# APZ42_020699 – Aldehyde dehydrogenase family 8 member A1 in Daphnia magna

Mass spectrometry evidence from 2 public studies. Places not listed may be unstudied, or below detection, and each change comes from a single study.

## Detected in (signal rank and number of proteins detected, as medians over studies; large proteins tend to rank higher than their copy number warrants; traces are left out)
• gut: no. 150 of 5000 (1 study)
• whole organism: no. 120 of 2300 (1 study)
• whole body: no. 170 of 4400 (1 study)